**Exosome complex component RRP45B (RRP45B) in Arabidopsis thaliana [Q9M209]**

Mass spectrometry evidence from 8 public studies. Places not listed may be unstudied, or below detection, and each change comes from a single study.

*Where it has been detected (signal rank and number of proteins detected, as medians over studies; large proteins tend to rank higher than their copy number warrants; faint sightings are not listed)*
cultured cells	#2800 of 5100 (2 studies, 2300 to 3300)
seedling	#3800 of 6400 (2 studies, 3600 to 4100)
seed	#5300 of 7800 (1 study)

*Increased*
phosphate vs phosphate-starved [Arabidopsis thaliana suspension cell cultures]: 2.1× (n=4)
phosphite vs phosphate-starved [Arabidopsis thaliana suspension cell cultures]: 1.7× (n=4)
150 mM NaCl for 2 days vs untreated, in Col-0 [seedlings of Arabidopsis thaliana Col-0]: 2.4× (n=3)

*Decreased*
light-grown vs dark-grown [Arabidopsis thaliana cell suspension cultures]: 1.5× (n=4)
nitrogen starvation vs control with nitrogen, in atg5 knockout [Arabidopsis thaliana plants]: quantified only in atg5 control (n=4)